# Had1 (Beta hydroxy acid dehydrogenase 1, isoform A) in Drosophila melanogaster [Q9VXI1]

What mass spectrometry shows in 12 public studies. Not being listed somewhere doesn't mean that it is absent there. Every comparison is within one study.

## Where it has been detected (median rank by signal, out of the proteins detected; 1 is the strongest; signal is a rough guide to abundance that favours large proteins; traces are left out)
• prepupa: rank 110 of 6900 (1 study)
• larva: rank 190 of 5100 (2 studies, 140 to 250)
• whole body: rank 180 of 4300 (2 studies, 150 to 210)
• midgut: rank 130 of 1900 (2 studies, 48 to 220)
• head: rank 430 of 5100 (2 studies, 280 to 580)
• flight muscle: rank 560 of 2200 (1 study)
• testis: rank 1400 of 5700 (1 study)

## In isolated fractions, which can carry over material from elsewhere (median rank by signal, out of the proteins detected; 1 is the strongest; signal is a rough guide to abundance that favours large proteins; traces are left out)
• brain, mitochondria: rank 140 of 2000 (1 study)

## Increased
• P. entomophila infection (6 h) vs uninfected [dissected guts of adult male Drosophila melanogaster]: 2.1-fold (n=5)
• P. entomophila infection (16 h) vs uninfected [dissected guts of adult male Drosophila melanogaster]: 2.3-fold (n=5)
• P. entomophila infection (16 h) vs uninfected [dissected guts of adult female Drosophila melanogaster]: 2.9-fold (n=5)
• Acetobacter recolonization vs germ-free [whole Drosophila melanogaster flies]: 1.8-fold (n=3)

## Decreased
• Lsp2 RNAi vs lacZ RNAi control [adult female Drosophila melanogaster at day 4]: 1.7-fold (n=6)
• germ-free vs conventionally reared [whole Drosophila melanogaster flies]: 1.8-fold (n=3)

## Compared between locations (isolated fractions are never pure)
• jump muscle vs flight muscle [Drosophila melanogaster]: 1.4-fold lower (n=2)